Oxalate--CoA ligase (LOC100779306) in Glycine max

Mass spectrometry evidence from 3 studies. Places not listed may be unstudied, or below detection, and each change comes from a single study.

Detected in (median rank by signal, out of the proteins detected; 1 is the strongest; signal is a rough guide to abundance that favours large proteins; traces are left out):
- root — #1700 of 5500 (1 study)
- leaf — #2700 of 7200 (1 study)
- seed — #1900 of 3500 (1 study)

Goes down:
- roots including hypocotyl of 4-day-old soybean seedlings, flooding-tolerant mutant line; flooding (2 days) vs non-flooded, in mutant line: 1.6-fold (n=3)